# Salmo salar LOC106561706, Endoplasmin-like [A0A1S3KS25]

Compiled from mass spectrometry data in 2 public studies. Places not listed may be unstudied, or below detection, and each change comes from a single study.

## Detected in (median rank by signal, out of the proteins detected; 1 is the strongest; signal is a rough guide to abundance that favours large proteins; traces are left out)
- pituitary gland — no. 15 of 9400 (1 study)
- telencephalon — no. 160 of 9700 (1 study)
- cerebellum — no. 220 of 9300 (1 study)
- medulla oblongata — no. 280 of 9100 (1 study)
- optic tectum — no. 300 of 9400 (1 study)
- skin mucus — no. 130 of 860 (1 study)